# UGD2 (UDP-glucose 6-dehydrogenase 2), Arabidopsis thaliana

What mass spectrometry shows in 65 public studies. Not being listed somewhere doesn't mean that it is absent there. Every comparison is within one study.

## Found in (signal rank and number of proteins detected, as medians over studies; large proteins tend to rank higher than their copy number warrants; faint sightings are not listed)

embryo [#150 of 1900 (1 study)]
leaf epidermis [#240 of 3700 (1 study)]
leaf epidermis (Arabidopsis thaliana with Fusarium graminearum) [#280 of 3600 (1 study)]
root [#440 of 4800 (7 studies, 260 to 1200)]
cell suspension culture [#510 of 4800 (1 study)]
shoot [#620 of 4100 (6 studies, 310 to 1500)]
rosette [#510 of 2500 (5 studies, 330 to 580)]
cultured cells [#640 of 3500 (3 studies, 630 to 850)]
seedling (Arabidopsis thaliana with Actinacidiphila cocklensis) [#560 of 2400 (1 study)]
seedling (Arabidopsis thaliana with Actinacidiphila bryophytorum) [#570 of 2400 (1 study)]
whole plant [#860 of 4600 (5 studies, 600 to 4800)]
seedling [#870 of 3800 (19 studies, middle half 550 to 930)]
leaf [#900 of 2600 (11 studies, middle half 500 to 980)]
seed [#3000 of 7800 (1 study)]

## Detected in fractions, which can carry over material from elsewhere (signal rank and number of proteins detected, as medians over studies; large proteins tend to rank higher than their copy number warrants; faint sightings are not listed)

hypocotyl, cytosol [#38 of 2900 (1 study)]
cotyledon, soluble fraction [#160 of 1800 (1 study)]
cell suspension culture, soluble fraction [#390 of 6000 (1 study)]
leaf, ammonium sulfate fraction [#200 of 1300 (1 study)]
cultured cells, clathrin-coated vesicles [#440 of 3400 (1 study)]
root, plasma membrane [#780 of 4800 (1 study)]
seed, polysomes [#1200 of 5300 (1 study)]
inflorescence, nuclei-enriched extract [#960 of 3200 (1 study)]

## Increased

low phosphate with jasmonic acid vs control medium [chromatin-enriched fraction of 5-day-old etiolated Arabidopsis thaliana Col-0 seedling shoots]: quantified only in WT low Pi+JA (n=3)
48 h vs 26 h after imbibition [seeds of Arabidopsis thaliana Col-0]: 11x (n=3)
imbibed (48 h) vs after-ripened seeds, monosomal fraction [seeds of Arabidopsis thaliana accession Col-0]: 4.6x (n=3)
nitrogen starvation vs control with nitrogen [Arabidopsis thaliana Col-0 plants]: 1.6x (n=4)
nitrogen starvation vs control with nitrogen, in atg5 knockout [Arabidopsis thaliana plants]: 1.5x (n=4)
nitrogen starvation vs control with nitrogen, in atg7 knockout [Arabidopsis thaliana plants]: 1.6x (n=4)
nitrogen starvation vs control with nitrogen, in atg8 nine-gene mutant [Arabidopsis thaliana plants]: 1.6x (n=4)

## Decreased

Cvi-0 vs Col-0, imbibed seeds, monosomal fraction [seeds of Arabidopsis thaliana accession Cvi-0 vs seeds of Arabidopsis thaliana accession Col-0]: 4.9x (n=3)
Cvi-0 vs Col-0, imbibed seeds, polysomal fraction [seeds of Arabidopsis thaliana accession Cvi-0 vs seeds of Arabidopsis thaliana accession Col-0]: 7.8x (n=3)
24 h white light vs 0 h (etiolated) [whole seedlings of Arabidopsis thaliana Col-0 grown 3 days in the dark]: 1.6x (n=3)
48 h white light vs 0 h (etiolated) [whole seedlings of Arabidopsis thaliana Col-0 grown 3 days in the dark]: 1.9x (n=3)
72 h white light vs 0 h (etiolated) [whole seedlings of Arabidopsis thaliana Col-0 grown 3 days in the dark]: 1.9x (n=3)
96 h white light vs 0 h (etiolated) [whole seedlings of Arabidopsis thaliana Col-0 grown 3 days in the dark]: 2x (n=3)
carbon starvation vs control with carbon, in atg5 knockout [Arabidopsis thaliana plants]: 2x (n=4)
carbon starvation vs control with carbon, in atg7 knockout [Arabidopsis thaliana plants]: 2x (n=4)
carbon starvation vs control with carbon, in atg8 nine-gene mutant [Arabidopsis thaliana plants]: 2x (n=4)

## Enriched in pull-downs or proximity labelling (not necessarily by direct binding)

m7GTP cap pull-down vs blank agarose bead control, mock-inoculated [m7GTP cap pull-downs from whole eif4e1 knockout Arabidopsis thaliana plants vs blank agarose bead pull-downs from whole eif4e1 knockout Arabidopsis thaliana plants]: quantified only in KO mock cap (n=2)

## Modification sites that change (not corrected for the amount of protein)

K132 ubiquitination (K-ε-GG) (Q9LIA8): dexamethasone (10 µM, 6 h, VND7 induction) vs mock, in VND7-VP16-GR line [10-day-old Arabidopsis thaliana seedlings]: 1.7x higher (n=4)
K146 ubiquitination (K-ε-GG) (Q9LIA8): dexamethasone (10 µM, 6 h, VND7 induction) vs mock, in VND7-VP16-GR line [10-day-old Arabidopsis thaliana seedlings]: 2.1x higher (n=4)
K301 ubiquitination (K-ε-GG) (Q9LIA8): dexamethasone (10 µM, 6 h, VND7 induction) vs mock, in VND7-VP16-GR line [10-day-old Arabidopsis thaliana seedlings]: 2.1x higher (n=4)
K99 ubiquitination (K-ε-GG) (Q9LIA8): dexamethasone (10 µM, 6 h, VND7 induction) vs mock, in VND7-VP16-GR line [10-day-old Arabidopsis thaliana seedlings]: 1.9x higher (n=4)